Title: JAM3 – JAM3 protein, Bos taurus

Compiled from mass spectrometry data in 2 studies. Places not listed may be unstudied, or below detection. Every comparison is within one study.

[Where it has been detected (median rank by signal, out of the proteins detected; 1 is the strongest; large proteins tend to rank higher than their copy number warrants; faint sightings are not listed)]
- myoblasts  #2500 of 4800 (1 study)

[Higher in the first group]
- conventional differentiation medium vs undifferentiated myoblasts in myoblast medium — primary bovine myoblast lines derived from skeletal muscle and expanded in culture — 3.1-fold (n=2)

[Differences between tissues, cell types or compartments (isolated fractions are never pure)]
- outer cortex region 1 vs outer cortex region 2 — insoluble fraction of lens cortex fiber cells from bovine lenses — 1.7-fold lower (n=4)
- outer cortex region 2 vs inner cortex — insoluble fraction of lens cortex fiber cells from bovine lenses — 4.2-fold higher (n=4)